Pseudomonas aeruginosa PA2436 (Secreted protein) [Q9I146]

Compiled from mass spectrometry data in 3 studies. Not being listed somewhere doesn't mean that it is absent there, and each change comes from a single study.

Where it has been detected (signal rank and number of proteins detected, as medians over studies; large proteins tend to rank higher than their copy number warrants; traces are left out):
  cultured cells	rank 2200 of 3300 (3 studies, 1600 to 2700)
  cultured cells (Pseudomonas aeruginosa with Pseudomonas phage phiKZ)	rank 2300 of 3300 (1 study)

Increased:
  Juk-expressing vs Juk-lacking cells, both infected with phiKZ for 5 min, in Pseudomonas aeruginosa cells grown in culture: 1.4x (n=3)
  oxaborole-resistant mutant 11 vs wild type, in Pseudomonas aeruginosa cultured in LB medium to early stationary phase: 1.5x (n=4)